**Caenorhabditis elegans GyrI-like domain-containing protein (CELE_T24H7.9) [Q7JPE4]**

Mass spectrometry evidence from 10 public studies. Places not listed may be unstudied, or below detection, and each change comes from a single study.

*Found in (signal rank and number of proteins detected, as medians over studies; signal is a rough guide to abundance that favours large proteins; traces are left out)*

  whole organism  no. 1100 of 3500 (3 studies, 280 to 3100)
  whole animal  no. 1400 of 5500 (2 studies, 1100 to 1600)
  intestine  no. 1200 of 2100 (1 study)
  young adult  no. 2000 of 4900 (1 study)
  adult worm  no. 1300 of 2100 (1 study)
  gonad  no. 1600 of 2500 (1 study)

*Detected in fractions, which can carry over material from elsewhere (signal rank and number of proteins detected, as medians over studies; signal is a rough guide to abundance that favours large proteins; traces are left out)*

  whole animal, polysomes  no. 400 of 2900 (1 study)
  whole-animal lysate, insoluble fraction  no. 800 of 2700 (1 study)

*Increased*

  single whole adult Caenorhabditis elegans worms | adult day 10 vs adult day 1 | 1.9x (n=10)
  single whole adult Caenorhabditis elegans worms | adult day 5 vs adult day 1 | 2.5x (n=11)

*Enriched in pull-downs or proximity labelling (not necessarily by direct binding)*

  antiserum co-immunoprecipitations from lysate of mixed-stage Caenorhabditis elegans worms | Sip1 pull-down vs pre-immune serum control, at 20 °C | quantified only in Sip1 20 °C (n=3)
  antiserum co-immunoprecipitations from lysate of mixed-stage Caenorhabditis elegans worms | Hsp16.2 pull-down vs pre-immune serum control, at 20 °C | quantified only in Hsp16.2 20 °C (n=3)

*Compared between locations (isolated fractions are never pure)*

  Caenorhabditis elegans | gonad vs intestine, single-worm tissue | 2x lower (n=6)
  Caenorhabditis elegans | gonad vs intestine, tissue pooled from five worms | 2.1x lower (n=4)